== Mus musculus Cyp3a16 (Cytochrome P450 3A16) ==

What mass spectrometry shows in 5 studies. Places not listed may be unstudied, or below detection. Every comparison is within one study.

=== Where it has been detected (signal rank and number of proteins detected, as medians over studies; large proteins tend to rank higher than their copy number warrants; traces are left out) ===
* saliva | #1500 of 2700 (1 study)

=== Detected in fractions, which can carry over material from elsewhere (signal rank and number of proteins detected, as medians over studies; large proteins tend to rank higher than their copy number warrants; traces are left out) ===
* liver, cytoplasm | #1200 of 6600 (1 study)

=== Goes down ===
* liver of C57BL/6J mice | 4 weeks vs 1 week of age | 5.2x (n=10)
* livers of adult female mice after 24 h fasting | hepatocyte Tsc1 knockout with RagA GTP vs wild type | 6.8x (n=4)
* liver of mice | Suox knockout vs wild type | 3.3x (n=5)